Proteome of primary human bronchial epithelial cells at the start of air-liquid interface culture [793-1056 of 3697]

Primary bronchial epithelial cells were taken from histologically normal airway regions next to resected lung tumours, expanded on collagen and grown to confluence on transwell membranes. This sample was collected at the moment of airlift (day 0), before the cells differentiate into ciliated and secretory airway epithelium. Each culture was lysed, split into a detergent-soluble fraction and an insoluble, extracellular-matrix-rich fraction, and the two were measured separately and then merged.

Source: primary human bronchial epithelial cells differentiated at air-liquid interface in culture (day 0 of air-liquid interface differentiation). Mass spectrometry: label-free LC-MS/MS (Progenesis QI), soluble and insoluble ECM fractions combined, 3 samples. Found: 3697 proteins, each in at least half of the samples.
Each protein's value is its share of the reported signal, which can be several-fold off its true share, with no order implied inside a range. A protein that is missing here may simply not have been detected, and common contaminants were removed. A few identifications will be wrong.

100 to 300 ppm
symbol	accession	protein
ACAA1	P09110	3-ketoacyl-CoA thiolase, peroxisomal
ACAT2	Q9BWD1	Acetyl-CoA acetyltransferase, cytosolic
ADD2	P35612	Beta-adducin
AGR3	Q8TD06	Anterior gradient protein 3
AP1B1	Q10567	AP-1 complex subunit beta-1
APEX1	P27695	DNA repair nuclease/redox regulator APEX1
APMAP	Q9HDC9	Adipocyte plasma membrane-associated protein
ARF4/ARL17A	P18085	ADP-ribosylation factor 4
ARHGAP1	Q07960	Rho GTPase-activating protein 1
ARL6IP5	O75915	PRA1 family protein 3
ARPC4	P59998	Actin-related protein 2/3 complex subunit 4
ATP6V1A	P38606	V-type proton ATPase catalytic subunit A
B2M	P61769	Beta-2-microglobulin
BLVRB	P30043	Flavin reductase (NADPH)
CD109	Q6YHK3	CD109 antigen
CMAS	Q8NFW8	N-acylneuraminate cytidylyltransferase
CROCC/CROCCP3/CROCCP2/…	Q5TZA2	Rootletin
CTSH	P09668	Pro-cathepsin H
DBNL	Q9UJU6	Drebrin-like protein
DDX6	P26196	Probable ATP-dependent RNA helicase DDX6
DHX15	O43143	ATP-dependent RNA helicase DHX15
DIS3	Q9Y2L1	Exosome complex exonuclease RRP44
DLAT	P10515	Dihydrolipoyllysine-residue acetyltransferase component of pyruvate dehydrogenase complex, mitochondrial
DNAJA2	O60884	DnaJ homolog subfamily A member 2
EIF3E	P60228	Eukaryotic translation initiation factor 3 subunit E
EIF3G/ABCC2	O75821	Eukaryotic translation initiation factor 3 subunit G
EIF3I	Q13347	Eukaryotic translation initiation factor 3 subunit I
EIF4A3	P38919	Eukaryotic initiation factor 4A-III
EIF4H	Q15056	Eukaryotic translation initiation factor 4H
EMD	P50402	Emerin
ESD	P10768	S-formylglutathione hydrolase
EWSR1	Q01844	RNA-binding protein EWS
F11R	Q9Y624	Junctional adhesion molecule A
FUS	P35637	RNA-binding protein FUS
GOT1	P17174	Aspartate aminotransferase, cytoplasmic
H1-5	P16401	Histone H1.5
IMPDH2	P12268	Inosine-5'-monophosphate dehydrogenase 2
KHDRBS1/KHDRBS2	Q07666	KH domain-containing, RNA-binding, signal transduction-associated protein 1
KIAA1217	Q5T5P2	Sickle tail protein homolog
LDLR	P01130	Low-density lipoprotein receptor
LMAN2	Q12907	Vesicular integral-membrane protein VIP36
MAP4	P27816	Microtubule-associated protein 4
MAT2A/MAT1A	P31153	S-adenosylmethionine synthase isoform type-2
MISP	Q8IVT2	Mitotic interactor and substrate of PLK1
MXRA7	P84157	Matrix-remodeling-associated protein 7
MYH10	P35580	Myosin-10
NAPA/NAPB	P54920	Alpha-soluble NSF attachment protein
NNT	Q13423	NAD(P) transhydrogenase, mitochondrial
NT5E	P21589	5'-nucleotidase
OLA1	Q9NTK5	Obg-like ATPase 1
PLS1	Q14651	Plastin-1
PML/PIP4K2A	P29590	Protein PML
PRDX3	P30048	Thioredoxin-dependent peroxide reductase, mitochondrial
PSMA1	P25786	Proteasome subunit alpha type-1
PSMA2	P25787	Proteasome subunit alpha type-2
PSMC1	P62191	26S proteasome regulatory subunit 4
RAB14	P61106	Ras-related protein Rab-14
RAB1A	P62820	Ras-related protein Rab-1A
RAP1B/RAP1BL	P61224	Ras-related protein Rap-1b
SARG	Q9BW04	Specifically androgen-regulated gene protein
SBDS	Q9Y3A5	Ribosome maturation protein SBDS
SEPTIN7/SEPTIN14	Q16181	Septin-7
SLC1A5	Q15758	Neutral amino acid transporter B(0)
SLC7A5/SLC7A6	Q01650	Large neutral amino acids transporter small subunit 1
SNRPF	P62306	Small nuclear ribonucleoprotein F
SPINT1	O43278	Kunitz-type protease inhibitor 1
SSR1	P43307	Translocon-associated protein subunit alpha
SUCLA2	Q9P2R7	Succinate--CoA ligase [ADP-forming] subunit beta, mitochondrial
SURF4	O15260	Surfeit locus protein 4
SYNE2	Q8WXH0	Nesprin-2
THRAP3	Q9Y2W1	Thyroid hormone receptor-associated protein 3
TMED2	Q15363	Transmembrane emp24 domain-containing protein 2
TMED7	Q9Y3B3	Transmembrane emp24 domain-containing protein 7
TMED9	Q9BVK6	Transmembrane emp24 domain-containing protein 9
TMX1	Q9H3N1	Thioredoxin-related transmembrane protein 1
TOMM70	O94826	Mitochondrial import receptor subunit TOM70
UPF1	Q92900	Regulator of nonsense transcripts 1
USP14	P54578	Ubiquitin carboxyl-terminal hydrolase 14
USP5	P45974	Ubiquitin carboxyl-terminal hydrolase 5
VIM/NEFL	P08670	Vimentin
VPS53	Q5VIR6	Vacuolar protein sorting-associated protein 53 homolog
XPO7	Q9UIA9	Exportin-7

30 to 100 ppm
gene	accession	protein_name
AAAS	Q9NRG9	Aladin
ACBD3	Q9H3P7	Golgi resident protein GCP60
ACOT9	Q9Y305	Acyl-coenzyme A thioesterase 9, mitochondrial
ADH5	P11766	Alcohol dehydrogenase class-3
ADK	P55263	Adenosine kinase
AK3	Q9UIJ7	GTP:AMP phosphotransferase AK3, mitochondrial
AK7	Q96M32	Adenylate kinase 7
ALDH3B1/ALDH3B2	P43353	Aldehyde dehydrogenase family 3 member B1
AP1G1	O43747	AP-1 complex subunit gamma-1
AP1M2	Q9Y6Q5	AP-1 complex subunit mu-2
AP2M1	Q96CW1	AP-2 complex subunit mu
AP3B1/AP3B2	O00203	AP-3 complex subunit beta-1
APOO	Q9BUR5	MICOS complex subunit MIC26
ARFGEF3	Q5TH69	Brefeldin A-inhibited guanine nucleotide-exchange protein 3
ATP13A1	Q9HD20	Endoplasmic reticulum transmembrane helix translocase
BAIAP2	Q9UQB8	BAR/IMD domain-containing adapter protein 2
BCLAF1	Q9NYF8	Bcl-2-associated transcription factor 1
BUB3	O43684	Mitotic checkpoint protein BUB3
CAPRIN1	Q14444	Caprin-1
CBR1	P16152	Carbonyl reductase [NADPH] 1
CCDC47	Q96A33	PAT complex subunit CCDC47
CD47	Q08722	Leukocyte surface antigen CD47
CD82	P27701	CD82 antigen
CEACAM5/CEACAM1	P06731	Cell adhesion molecule CEACAM5
CFB	P00751	Complement factor B
CIMAP1B	A8MYP8	Ciliary microtubule associated protein 1B
CIRBP	Q14011	Cold-inducible RNA-binding protein
CISD1	Q9NZ45	CDGSH iron-sulfur domain-containing protein 1
CLIP1	P30622	CAP-Gly domain-containing linker protein 1
CLTA/TBC1D8B	P09496	Clathrin light chain A
COL17A1	Q9UMD9	Collagen alpha-1(XVII) chain
CORO1B	Q9BR76	Coronin-1B
COX5A	P20674	Cytochrome c oxidase subunit 5A, mitochondrial
COX6B1	P14854	Cytochrome c oxidase subunit 6B1
CP	P00450	Ceruloplasmin
CPT1A	P50416	Carnitine O-palmitoyltransferase 1, liver isoform
CRABP2/CRABP1	P29373	Cellular retinoic acid-binding protein 2
CROCC2	H7BZ55	Ciliary rootlet coiled-coil protein 2
CRYZ	Q08257	Quinone oxidoreductase
CTBP2	P56545	C-terminal-binding protein 2
CTSC	P53634	Dipeptidyl peptidase 1
CYC1	P08574	Cytochrome c1, heme protein, mitochondrial
CYCS	P99999	Cytochrome c
DCTN1/IL23R	Q14203	Dynactin subunit 1
DDX3X/DDX4	O00571	ATP-dependent RNA helicase DDX3X
DGKA	P23743	Diacylglycerol kinase alpha
DHCR24	Q15392	Delta(24)-sterol reductase
DHRS1	Q96LJ7	Dehydrogenase/reductase SDR family member 1
DNAH12	Q6ZR08	Dynein axonemal heavy chain 12
DNAJA1	P31689	DnaJ homolog subfamily A member 1
DNAJB1	P25685	DnaJ homolog subfamily B member 1
DNAJC11	Q9NVH1	DnaJ homolog subfamily C member 11
EIF4B	P23588	Eukaryotic translation initiation factor 4B
EIF5B	O60841	Eukaryotic translation initiation factor 5B
EIF6	P56537	Eukaryotic translation initiation factor 6
ELOB	Q15370	Elongin-B
ELOC	Q15369	Elongin-C
EPB41L1	Q9H4G0	Band 4.1-like protein 1
EPB41L4B	Q9H329	Band 4.1-like protein 4B
EPCAM	P16422	Epithelial cell adhesion molecule
ERLIN1	O75477	Erlin-1
FARSB	Q9NSD9	Phenylalanine--tRNA ligase beta subunit
FAU	P62861	Ubiquitin-like FUBI-ribosomal protein eS30 fusion protein
FHL2	Q14192	Four and a half LIM domains protein 2
FKBP3	Q00688	Peptidyl-prolyl cis-trans isomerase FKBP3
FLII	Q13045	Protein flightless-1 homolog
GALNT3	Q14435	Polypeptide N-acetylgalactosaminyltransferase 3
GARS1	P41250	Glycine--tRNA ligase
GART	P22102	Trifunctional purine biosynthetic protein adenosine-3
GDI1	P31150	Rab GDP dissociation inhibitor alpha
GNG12	Q9UBI6	Guanine nucleotide-binding protein G(I)/G(S)/G(O) subunit gamma-12
GRPEL1	Q9HAV7	GrpE protein homolog 1, mitochondrial
GTF2I/RARA/GTF2IRD2B	P78347	General transcription factor II-I
H2AC11	P0C0S8	Histone H2A type 1
HADH	Q16836	Hydroxyacyl-coenzyme A dehydrogenase, mitochondrial
HARS1/HARS2	P12081	Histidine--tRNA ligase, cytoplasmic
HCLS1	P14317	Hematopoietic lineage cell-specific protein
HMGB1/HMGB1P1	P09429	High mobility group protein B1
HNRNPAB	Q99729	Heterogeneous nuclear ribonucleoprotein A/B
HNRNPH3	P31942	Heterogeneous nuclear ribonucleoprotein H3
HNRNPUL1	Q9BUJ2	Heterogeneous nuclear ribonucleoprotein U-like protein 1
HSD17B12	Q53GQ0	Very-long-chain 3-oxoacyl-CoA reductase
HSPG2	P98160	Basement membrane-specific heparan sulfate proteoglycan core protein
IARS2	Q9NSE4	Isoleucine--tRNA ligase, mitochondrial
ICAM1	P05362	Intercellular adhesion molecule 1
IDH3B	O43837	Isocitrate dehydrogenase [NAD] subunit beta, mitochondrial
IFT140	Q96RY7	Intraflagellar transport protein 140 homolog
ITGA3	P26006	Integrin alpha-3
ITPR3	Q14573	Inositol 1,4,5-trisphosphate-gated calcium channel ITPR3
IVD	P26440	Isovaleryl-CoA dehydrogenase, mitochondrial
KDM3B	Q7LBC6	Lysine-specific demethylase 3B
LAMP1	P11279	Lysosome-associated membrane glycoprotein 1
LONP1	P36776	Lon protease homolog, mitochondrial
LRRC47	Q8N1G4	Leucine-rich repeat-containing protein 47
LY6D	Q14210	Lymphocyte antigen 6D
LYPLA1	O75608	Acyl-protein thioesterase 1
LZTFL1	Q9NQ48	Leucine zipper transcription factor-like protein 1
MANF	P55145	Mesencephalic astrocyte-derived neurotrophic factor
MCCC2	Q9HCC0	Methylcrotonoyl-CoA carboxylase beta chain, mitochondrial
MLEC	Q14165	Malectin
MUC1	P15941	Mucin-1
MYO5A	Q9Y4I1	Unconventional myosin-Va
NCKAP1	Q9Y2A7	Nck-associated protein 1
NDRG1	Q92597	Protein NDRG1
NDUFB10	O96000	NADH dehydrogenase [ubiquinone] 1 beta subcomplex subunit 10
NDUFV2	P19404	NADH dehydrogenase [ubiquinone] flavoprotein 2, mitochondrial
NIT2	Q9NQR4	Omega-amidase NIT2
NME1	P15531	Nucleoside diphosphate kinase A
NMES1	Q9C002	Normal mucosa of esophagus-specific gene 1 protein
NPC2	P61916	NPC intracellular cholesterol transporter 2
NSF	P46459	Vesicle-fusing ATPase
NSUN2	Q08J23	RNA cytosine C(5)-methyltransferase NSUN2
NUCB1	Q02818	Nucleobindin-1
NXN	Q6DKJ4	Nucleoredoxin
OPA1	O60313	Dynamin-like GTPase OPA1, mitochondrial
OTUB1	Q96FW1	Ubiquitin thioesterase OTUB1
PCNA	P12004	Proliferating cell nuclear antigen
PGM1	P36871	Phosphoglucomutase-1
PGRMC2	O15173	Membrane-associated progesterone receptor component 2
PLXNB2	O15031	Plexin-B2
PON2	Q15165	Serum paraoxonase/arylesterase 2
PRC1	O43663	Protein regulator of cytokinesis 1
PRKAR2A	P13861	cAMP-dependent protein kinase type II-alpha regulatory subunit
PRPF19	Q9UMS4	Pre-mRNA-processing factor 19
PRRT3	Q5FWE3	Proline-rich transmembrane protein 3
PSCA	O43653	Prostate stem cell antigen
PSMB1	P20618	Proteasome subunit beta type-1
PSMB6	P28072	Proteasome subunit beta type-6
PSMB7	Q99436	Proteasome subunit beta type-7
PSMD12	O00232	26S proteasome non-ATPase regulatory subunit 12
PSMD13	Q9UNM6	26S proteasome non-ATPase regulatory subunit 13
PSME3	P61289	Proteasome activator complex subunit 3
PTGES	O14684	Prostaglandin E synthase
PTGFRN	Q9P2B2	Prostaglandin F2 receptor negative regulator
RAB12	Q6IQ22	Ras-related protein Rab-12
RAD23B	P54727	UV excision repair protein RAD23 homolog B
RANBP1	P43487	Ran-specific GTPase-activating protein
RARS2	Q5T160	Probable arginine--tRNA ligase, mitochondrial
RBBP4	Q09028	Histone-binding protein RBBP4
RBM4/RBM4B	Q9BWF3	RNA-binding protein 4
RNPEP	Q9H4A4	Aminopeptidase B
RPL26	P61254	Large ribosomal subunit protein uL24
RPL36AL	Q969Q0	Ribosomal protein eL42-like
RPLP1	P05386	Large ribosomal subunit protein P1
RPTOR	Q8N122	Regulatory-associated protein of mTOR
SEC24C	P53992	Protein transport protein Sec24C
SERPINB13	Q9UIV8	Serpin B13
SF3A1	Q15459	Splicing factor 3A subunit 1
SF3A3	Q12874	Splicing factor 3A subunit 3
SF3B2	Q13435	Splicing factor 3B subunit 2
SKP1	P63208	S-phase kinase-associated protein 1
SLC12A2	P55011	Solute carrier family 12 member 2
SLC16A1	P53985	Monocarboxylate transporter 1
SLC25A12	O75746	Electrogenic aspartate/glutamate antiporter SLC25A12, mitochondrial
SNRPB	P14678	Small nuclear ribonucleoprotein-associated proteins B and B'
SNU13	P55769	NHP2-like protein 1
SPATS2L/SPATS2	Q9NUQ6	SPATS2-like protein
SRP54	P61011	Signal recognition particle subunit SRP54
SRP72	O76094	Signal recognition particle subunit SRP72
SRPRB	Q9Y5M8	Signal recognition particle receptor subunit beta
SRSF7	Q16629	Serine/arginine-rich splicing factor 7
STT3B	Q8TCJ2	Dolichyl-diphosphooligosaccharide--protein glycosyltransferase subunit STT3B
SUCLG1	P53597	Succinate--CoA ligase [ADP/GDP-forming] subunit alpha, mitochondrial
SUGT1	Q9Y2Z0	Protein SGT1 homolog
TEKT4/CCHCR1	Q8WW24	Tektin-4
TES	Q9UGI8	Testin
TJP2	Q9UDY2	Tight junction protein 2
TMOD3	Q9NYL9	Tropomodulin-3
TNKS1BP1	Q9C0C2	182 kDa tankyrase-1-binding protein
TOMM20	Q15388	Mitochondrial import receptor subunit TOM20 homolog
TOMM34	Q15785	Mitochondrial import receptor subunit TOM34
TPD52L2	O43399	Tumor protein D54
TPM3	P06753	Tropomyosin alpha-3 chain
TRA2B	P62995	Transformer-2 protein homolog beta
TWF1	Q12792	Twinfilin-1
TXNL1	O43396	Thioredoxin-like protein 1
TYMP	P19971	Thymidine phosphorylase
U2AF2	P26368	Splicing factor U2AF 65 kDa subunit
UGGT1	Q9NYU2	UDP-glucose:glycoprotein glucosyltransferase 1
VPS29	Q9UBQ0	Vacuolar protein sorting-associated protein 29
YARS1	P54577	Tyrosine--tRNA ligase, cytoplasmic
ZMYM5	Q9UJ78	Zinc finger MYM-type protein 5